# Serpinb9 (Leukocyte elastase inhibitor), Mus musculus

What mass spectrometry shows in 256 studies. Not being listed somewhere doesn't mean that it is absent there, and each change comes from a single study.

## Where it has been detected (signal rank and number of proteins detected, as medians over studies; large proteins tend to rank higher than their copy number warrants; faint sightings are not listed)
- iKras PDAC cells  no. 290 of 5100 (1 study)
- lung fibroblasts  no. 370 of 7100 (1 study)
- skin fibroblasts  no. 460 of 5400 (1 study)
- glomeruli  no. 630 of 9700 (1 study)
- nucleus pulposus  no. 440 of 4300 (1 study)
- pancreatic cancer cells  no. 650 of 7100 (1 study)
- lung  no. 630 of 5800 (13 studies, middle half 380 to 740)
- liver sinusoidal endothelial cells  no. 690 of 6500 (1 study)
- alveolar type 2 cells  no. 590 of 3700 (1 study)
- thoracic aorta  no. 900 of 7900 (1 study)
- gonadal white adipocytes  no. 900 of 7600 (1 study)
- hepatoma cells  no. 960 of 8600 (1 study)
- cortical astrocytes  no. 850 of 6500 (1 study)
- spleen  no. 930 of 7000 (6 studies, 820 to 2100)
- cytotoxic T cells  no. 940 of 6600 (5 studies, 360 to 3600)
- forebrain  no. 1000 of 7600 (1 study)
- splenic red pulp macrophages  no. 1000 of 6400 (1 study)
- thymus  no. 1100 of 8000 (1 study)
- podocytes  no. 960 of 5500 (2 studies, 700 to 1200)
- liver endothelial cells  no. 890 of 4100 (1 study)
- kidney glomerulus  no. 1300 of 8800 (1 study)
- lymph node T cells  no. 1200 of 7000 (1 study)
- bone marrow-derived macrophages  no. 1200 of 6200 (4 studies, 980 to 1800)
- brain endothelial cells  no. 910 of 3700 (6 studies, 170 to 1200)
- cultured microglia  no. 1300 of 7000 (1 study)
- CD8+ T cells  no. 1200 of 6500 (9 studies, middle half 660 to 1600)
- aorta  no. 1000 of 4400 (3 studies, 550 to 1700)
- reprogrammed hepatocytes  no. 980 of 3800 (1 study)
- bEnd.3 cells  no. 1200 of 5600 (1 study)
- C2C12 cells  no. 1300 of 6100 (2 studies, 560 to 2000)
- abscess interface (Mus musculus with Staphylococcus aureus)  no. 780 of 2200 (1 study)
- aortic arch  no. 700 of 1700 (1 study)
- hepatocellular carcinoma tumor  no. 570 of 1100 (1 study)
- CD4+ T cells  no. 1500 of 7100 (6 studies, 920 to 3300)
- kidney medullary cells  no. 1200 of 4200 (1 study)
- cortex  no. 1500 of 6700 (1 study)
- quadriceps muscle  no. 1300 of 4700 (2 studies, 1100 to 1500)
- gonadal adipose tissue  no. 1500 of 6400 (1 study)
- LM3 cells  no. 1500 of 5800 (1 study)
- peritoneal mast cells  no. 1400 of 4700 (1 study)
- subcutaneous white adipose tissue  no. 1500 of 6100 (1 study)
- 3T3-L1 adipocytes  no. 1200 of 3000 (1 study)
- intestine  no. 1900 of 7600 (3 studies, 690 to 2600)
- glomerular endothelial cells  no. 1400 of 4000 (1 study)
- kidney (Mus musculus with Mouse kidney parvovirus)  no. 990 of 2100 (1 study)
- kidney cortex  no. 940 of 1800 (1 study)
- pancreas  no. 2000 of 7900 (1 study)
- spleen T cells  no. 1300 of 3300 (1 study)
- blood myeloid cells  no. 1800 of 6000 (1 study)
- kidney  no. 1800 of 5900 (11 studies, middle half 1100 to 2500)
- midbrain  no. 1700 of 5100 (1 study)
- activated B cells  no. 2100 of 7800 (2 studies, 1700 to 2400)
- ML-1 cells  no. 2000 of 7000 (1 study)
- adipose tissue  no. 1900 of 6500 (1 study)
- mesangial cells  no. 1400 of 3500 (1 study)
- large intestine  no. 2100 of 7300 (1 study)
- pancreatic islets  no. 1900 of 5900 (3 studies, 1400 to 2200)
- back skin dermis  no. 1100 of 1900 (1 study)
- stomach  no. 2200 of 7700 (3 studies, 1600 to 3200)
- peritoneal macrophages  no. 2100 of 6800 (1 study)
- embryonic fibroblasts  no. 2100 of 6700 (6 studies, 1000 to 3600)
- naive CD8+ T cells  no. 1700 of 4700 (2 studies, 1000 to 2500)
- soleus muscle  no. 1800 of 5000 (3 studies, 1500 to 2900)
- superior mesenteric artery  no. 1300 of 2400 (1 study)
- Th2 cells  no. 2200 of 7200 (2 studies, 650 to 3800)
- heart  no. 1800 of 4500 (16 studies, middle half 1600 to 2100)
- thalamus  no. 2500 of 8800 (1 study)
- T cells  no. 1900 of 5100 (2 studies, 1600 to 2300)
- left ventricle  no. 1900 of 4800 (3 studies, 1300 to 2100)
- AML12 cells  no. 1800 of 4100 (1 study)
- N9 microglia  no. 2300 of 6300 (1 study)
- microglia  no. 2200 of 5800 (4 studies, 1100 to 2400)
- heart left ventricle  no. 2000 of 5100 (1 study)
- right atrium  no. 2100 of 5500 (1 study)
- BV-2 cells  no. 2200 of 6000 (3 studies, 1500 to 4100)
- right ventricle  no. 2000 of 4900 (3 studies, 1300 to 2200)
- left atrium  no. 2100 of 5500 (1 study)
- brown adipose tissue  no. 1700 of 3300 (3 studies, 1400 to 1700)
- cerebrospinal fluid  no. 1300 of 2000 (2 studies, 1200 to 1400)
- circle of Willis  no. 1900 of 4000 (1 study)
- ear dermis  no. 1300 of 2000 (1 study)
- bone marrow-derived macrophages (Mus musculus with Mycobacterium avium)  no. 1400 of 2100 (1 study)
- hypothalamus  no. 2400 of 6200 (4 studies, 2100 to 4100)
- astrocytes  no. 2400 of 6200 (1 study)
- peritoneal exudate cells  no. 2100 of 4700 (1 study)
- kidney abscess (Mus musculus with Staphylococcus aureus)  no. 1400 of 2100 (1 study)
- bone marrow  no. 2700 of 7600 (2 studies, 2000 to 3500)
- liver  no. 2400 of 5600 (32 studies, middle half 2100 to 2800)
- colon  no. 1900 of 3400 (3 studies, 1800 to 1900)
- preosteoclasts  no. 2400 of 5600 (1 study)
- skin  no. 2400 of 5500 (2 studies, 1800 to 3100)
- kidney tubules  no. 2500 of 6100 (2 studies, 2500 to 2600)
- LLC cells  no. 2400 of 5500 (1 study)
- prefrontal cortex  no. 2700 of 6300 (2 studies, 2500 to 2800)
- fibroblasts  no. 2700 of 6400 (2 studies, 1500 to 3900)
- naive CD4+ T cells  no. 1900 of 3100 (1 study)
- pancreatic ductal adenocarcinoma xenograft (Homo sapiens with Mus musculus)  no. 1800 of 2800 (1 study)
- heart infarct border zone  no. 1900 of 2900 (1 study)
- preMegE bone marrow progenitors  no. 2300 of 4200 (1 study)
- mast cells  no. 2900 of 6600 (1 study)
- MH22a cells  no. 2800 of 6300 (1 study)
- rectus femoris muscle  no. 1800 of 2700 (1 study)
- sperm  no. 2500 of 4700 (2 studies, 2200 to 2800)
- glomerulus  no. 2700 of 5300 (2 studies, 1400 to 4000)
- mIMCD-3 cells  no. 2600 of 4700 (1 study)
- cardiomyocytes  no. 2800 of 5500 (1 study)
- skeletal muscle  no. 2500 of 4100 (4 studies, 1200 to 3100)
- marginal zone B cells  no. 2700 of 4900 (1 study)
- splenic marginal zone B cells  no. 2700 of 4900 (1 study)
- hippocampus  no. 3200 of 6600 (13 studies, middle half 2500 to 3500)
- lung neutrophils  no. 2400 of 3800 (1 study)
- Hoxb8-derived macrophages  no. 2800 of 5100 (2 studies, 1800 to 3800)
- brain  no. 3000 of 6000 (17 studies, middle half 2800 to 3600)
- small intestine  no. 2800 of 5200 (1 study)
- striatum  no. 3000 of 5800 (2 studies, 1900 to 4100)
- preCFU-E bone marrow progenitors  no. 2600 of 4400 (1 study)
- femur  no. 3200 of 6200 (1 study)
- testis  no. 3800 of 8900 (2 studies, 2800 to 4900)
- Hepa 1-6 cells  no. 2800 of 4500 (1 study)
- nucleus accumbens  no. 3100 of 5400 (1 study)
- NSC-34 cells  no. 3400 of 6300 (1 study)
- Th17 cells  no. 3400 of 6000 (1 study)
- forearm bone  no. 3500 of 6400 (1 study)
- ileum  no. 3500 of 6100 (1 study)
- B cells  no. 3800 of 6800 (2 studies, 3400 to 4100)
- pancreatic epithelial cells  no. 3400 of 5400 (1 study)
- pelvis  no. 3600 of 6100 (1 study)
- hepatocytes  no. 4000 of 7100 (2 studies, 3600 to 4500)
- cerebral cortex  no. 4100 of 7100 (4 studies, 2500 to 4100)
- proximal colon  no. 3800 of 5900 (1 study)
- distal colon  no. 4000 of 6000 (1 study)
- cerebellum  no. 4200 of 6600 (3 studies, 4000 to 4600)
- IMG microglial cells  no. 4700 of 8100 (1 study)
- blood progenitor cells  no. 5700 of 8300 (1 study)

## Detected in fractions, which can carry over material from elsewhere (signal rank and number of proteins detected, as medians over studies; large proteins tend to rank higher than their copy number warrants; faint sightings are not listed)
- brain microvessels, microvascular fragments  no. 270 of 9100 (1 study)
- lung, nuclear extract  no. 350 of 7400 (1 study)
- lung, soluble fraction  no. 190 of 1900 (1 study)
- gonadal white adipocytes, culture medium  no. 410 of 6900 (1 study)
- lung, insoluble fraction  no. 300 of 2000 (1 study)
- pancreatic cancer cells, culture medium  no. 370 of 2800 (1 study)
- 8661 pancreatic cancer cells, culture medium  no. 700 of 2600 (1 study)
- 9091 pancreatic cancer cells, culture medium  no. 730 of 2700 (1 study)
- brain and spinal cord, myelin  no. 940 of 4400 (1 study)
- iKras PDAC cells, OOPS organic phase  no. 780 of 2800 (1 study)
- small intestinal epithelial cells, cytosol  no. 1300 of 4900 (1 study)
- C2C12 cells, cytoplasm  no. 1900 of 6900 (1 study)

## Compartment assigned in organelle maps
- cytoplasm  liver

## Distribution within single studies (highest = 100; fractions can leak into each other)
- cultured microglia 100, BV-2 cells 37, microglia 37
- kidney 100, liver 66, brain 57
- lung 100, spleen 37, gonadal adipose tissue 24, subcutaneous white adipose tissue 24, down to liver 6

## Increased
- secreted proteins in concentrated culture supernatant of mouse 9091 pancreatic cancer cells; trametinib plus nintedanib (3 days) vs untreated: 4.8× (n=3)
- secreted proteins in concentrated culture supernatant of mouse 9091 pancreatic cancer cells; trametinib plus nintedanib (7 days) vs untreated: 4.8× (n=3)
- primary B cells from mouse lymph nodes, activated in culture; LPS + IL-4 stimulation vs naive: 6.2× (n=3)
- primary B cells from mouse lymph nodes; activated vs naive: 4.5× (n=3)
- CD19+ B cells sorted from lymph nodes of adult C57BL/6 mice; LPS and IL-4 (24 h) vs naive: 2.4× (n=3)
- splenic CD23+ B cells from mice, purified and stimulated in vitro; TLR9 ligand added vs none, in wild-type B cells stimulated with anti-IgM and anti-CD40: 3.2× (n=4)
- splenic CD23+ B cells from mice, purified and stimulated in vitro; TLR9 ligand added vs none, in Rock1 knockout B cells stimulated with anti-IgM and anti-CD40: 3× (n=4)
- B cells purified from lymph nodes of adult C57BL/6 mice; anti-CD40 + IL-4 (40 h) vs naive: 11× (n=3)
- B cells purified from lymph nodes of adult C57BL/6 mice; anti-IgM (40 h) vs naive: 1.7× (n=3)
- B cells purified from lymph nodes of adult C57BL/6 mice; anti-IgM + anti-CD40 (40 h) vs naive: 4.6× (n=3)
- B cells purified from lymph nodes of adult C57BL/6 mice; anti-IgM + anti-CD40 + IL-4 (40 h) vs naive: 26× (n=3)
- B cells purified from lymph nodes of adult C57BL/6 mice; anti-IgM + IL-4 (40 h) vs naive: 18× (n=3)
- bone marrow-derived macrophages from mice; LPS (48 h) vs untreated, wild type: 2.5× (n=3)
- brain of C57BL/6J mice; 4 weeks vs 1 week of age: 1.6× (n=9)
- interscapular brown adipose tissue of mice; high-fat diet vs normal chow diet: 1.4× (n=4)
- C2C12 mouse myoblast cell lysates; Igf2 GGCT motif deletion vs wild type: 2.1×
- primary CD4+ T cells from mice transduced with an empty vector; CD3/CD28 activation for 24 h vs non-stimulated, empty vector: 1.8× (n=4)
- primary CD4+ T cells from mice transduced with an empty vector; CD3/CD28 activation for 48 h vs non-stimulated, empty vector: 1.9× (n=4)
- CD8+ T cells from wild-type mice; CD3/CD28 stimulation for 48 h vs not stimulated, Foxk1 knockout: 2.3× (n=4)
- in vitro activated cytotoxic T lymphocytes from mouse, maintained in IL-2; Usp30 knockout vs wild type, both restimulated with anti-CD3 for 4.5 h plus cycloheximide: 1.6× (n=4)
- cytotoxic CD8+ T cells (CTL) generated in culture from P14 TCR-transgenic mouse lymphocytes; TCR restimulation (4 h) vs unstimulated: 11× (n=3)
- distal colon of mice; treated vs untreated: 1.8× (n=8)
- mouse EPP2 pancreatic cancer cells with doxycycline-induced Cas9; Ctu1 knockout vs control, both with 50 nM rapamycin: 2.1× (n=5)
- mouse EPP2 pancreatic cancer cells with doxycycline-induced Cas9; Elp3 knockout vs control, both with 50 nM rapamycin: 2.1× (n=5)
- mouse EPP2 pancreatic cancer cells with doxycycline-induced Cas9; 50 nM rapamycin (40 h) vs DMSO in Ctu1 knockout cells: 1.5× (n=5)
- NP-40 soluble fraction of left ventricles of 14-17 week old mice; Rbm20 P635L knock-in vs wild type: 1.5× (n=6)
- NP-40 soluble fraction of left ventricles of 14-17 week old mice; Rbm20 R636Q knock-in vs wild type: 1.5× (n=6)
- immortalized adult-derived mouse microglial (IMG) cells; LPS (24 h) vs untreated, in wild type cells: 3.4× (n=3)
- immortalized adult-derived mouse microglial (IMG) cells; LPS (24 h) vs untreated, in Kdm5b knockout cells: 2.5× (n=3)
- kidney of adult mice; unilateral ureteral obstruction vs sham operation: 23× (n=5)
- kidney of C57BL/6J mice; 4 weeks vs 1 week of age: 1.5× (n=10)
- kidney of mice with hepatocyte-specific Uox deletion and control mice; liver-specific Uox knockout vs control: 1.6× (n=6)
- livers of adult female mice after 24 h fasting; hepatocyte Tsc1 knockout with RagA GTP vs wild type: 1.4× (n=4)
- quiescent primary lung fibroblasts from mice, grown to confluence in culture; 450 mOsm/l medium vs 350 mOsm/l control, both at 37 °C: 1.5× (n=2)
- mouse lung tumor-derived cells expressing Eml4-Alk variant 3; brigatinib vs DMSO: quantified only in V3 brigatinib (n=4)
- macrophages differentiated in culture from mouse Hoxb8 progenitors with M-CSF; LPS (100 ng/ml, 24 h) vs untrained: 2.2× (n=4)
- macrophages differentiated in culture from mouse Hoxb8 progenitors with M-CSF; poly(I:C) (10 µg/ml, 24 h) vs untrained: 3.4× (n=4)
- cultured primary mouse mast cells; IgE and IL-33 vs untreated: 2.2× (n=4)
- cultured primary mouse mast cells; IL-4 and IL-33 vs untreated: 2× (n=4)
- cultured primary mouse mast cells; IgE, IL-4 and IL-33 vs untreated: 4× (n=4)
- allograft tumors of mouse melanoma cells grown in C57BL/6 mice; Ndufs4 knockout vs non-targeting control: 2.2× (n=4)
- pancreas of mice; cerulein-induced acute pancreatitis vs sham: 2.2× (n=6)
- proximal colon of mice; treated vs untreated: 1.6× (n=8)
- RAW264.7-Dox-Cas9 mouse macrophage cells with Cas9 induced by doxycycline; LPS vs untreated, in ROSA control knockout cells: 1.8× (n=3)
- spleen of C57BL/6J mice; 4 weeks vs 1 week of age: 2× (n=10)

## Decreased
- C2C12 mouse myoblast cells; Zbed6 knockout vs wild type: 1.5×
- CD8+ T cells from mouse spleen expanded ex vivo; CpG ODN 1668 vs vehicle control: 2.6× (n=5)
- CD8 T cells sorted from lymph nodes of P14 TCR-transgenic mice after in vitro peptide stimulation; PD184352 (2 uM) vs no inhibitor, both GP33-stimulated for 24 h: 3.1× (n=3)
- mouse embryonic fibroblasts and early iPSC colonies during reprogramming with Yamanaka factors; CYLD-deficient vs wild-type, day 4 of reprogramming: quantified only in WT day 4 (n=3)
- forepaws of mice; RDEB vs wild type, 3-4 weeks old: quantified only in WT 4 wk (n=3)
- forepaws of mice; RDEB vs wild type, 10 weeks old: 14× (n=3)
- organic phase (non-RNA-bound) protein fraction (OOPS) of mouse iKras pancreatic ductal adenocarcinoma cells; Kras G12D induction (doxycycline 24 h) vs uninduced: 1.5× (n=8)
- intestinal epithelial cells isolated from the colon of mice; wild-type Citrobacter rodentium infection vs uninfected: 1.6× (n=2)
- quiescent primary lung fibroblasts from mice, grown to confluence in culture; 32 °C vs 37 °C, both in 350 mOsm/l medium: 1.4× (n=2)
- naive CD4+ T cells purified from spleens of mice; 24 h activation with anti-CD3/CD28 vs resting, young mice: 7.2× (n=3)

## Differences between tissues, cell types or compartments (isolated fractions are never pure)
- Mus musculus; isolated brain endothelial cells vs full brain tissue: 6.1× higher (n=4)
- Mus musculus; kidney vs brain: 1.6× higher (n=2)
- Mus musculus; kidney vs brain: 1.7× higher (n=2)
- Mus musculus nuclear extract; kidney vs liver, ZT4: 1.7× higher (n=3)
- Mus musculus nuclear extract; kidney vs liver, ZT7: 2.4× higher (n=3)
- Mus musculus nuclear extract; kidney vs liver, ZT10: 2.1× higher (n=3)
- Mus musculus nuclear extract; lung vs liver, ZT7: 34× higher (n=3)
- Mus musculus nuclear extract; lung vs liver, ZT10: 13× higher (n=3)
- Mus musculus; sorted mast cells vs total peritoneal exudate cells: 2.6× higher (n=6)
- Mus musculus; pDC vs cDC1: 4.7× lower (n=4)
- Mus musculus; pDC vs cDC2: 1.7× lower (n=4)